Polar metabolites in human umbilical cord blood plasma (HILIC, positive ion mode)

Cord blood was drawn into EDTA tubes at birth from infants in a cohort enriched for autism risk, since their families already had a child with autism spectrum disorder. The plasma was extracted with acetonitrile and profiled by high-resolution mass spectrometry. The aim was to capture the internal exposome, meaning metabolites and chemical markers that reflect diet, drug and microbial exposures during pregnancy.

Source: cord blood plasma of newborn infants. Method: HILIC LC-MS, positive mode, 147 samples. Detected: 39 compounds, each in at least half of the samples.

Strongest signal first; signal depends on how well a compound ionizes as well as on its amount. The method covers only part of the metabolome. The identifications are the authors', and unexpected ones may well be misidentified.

• Histidine
• Lysine
• Arginine
• Ornithine
• Carnitine
• 1-Methylhistidine
• Glutamic acid
• CAR 2:0	found in 146 of 147
• Citrulline
• Cystine
• N6,N6,N6-Trimethyllysine
• Kynurenic acid
• Carnosine	found in 146 of 147
• 5-Hydroxylysine
• N-Acetyllysine	found in 146 of 147
• Aminoadipic acid	found in 143 of 147
• Indoleacetic acid
• Glycocholic acid	found in 137 of 147
• Pantothenic acid	found in 142 of 147
• dGMP	found in 145 of 147
• Serotonin	found in 100 of 147
• Glucosamine	found in 115 of 147
• Spermidine	found in 143 of 147
• Pyridoxal
• Phenylacetic acid
• N-Acetylphenylalanine	found in 84 of 147
• N-Acetylaspartic acid	found in 138 of 147
• Cadaverine	found in 133 of 147
• Cystathionine
• N-Acetylleucine
• Phosphocreatine	found in 138 of 147
• Acetylglycine
• Cysteinesulfinic acid	found in 142 of 147
• Anserine	found in 104 of 147
• Quinaldic acid	found in 136 of 147
• 3-Methoxytyramine	found in 146 of 147
• Benzylamine
• 12-Hydroxydodecanoic acid	found in 142 of 147
• CDP-choline	found in 77 of 147

Basic amino acids rank highest: histidine, lysine, arginine and ornithine, followed by carnitine. This fits the strong retention and ionization of cationic metabolites on this platform.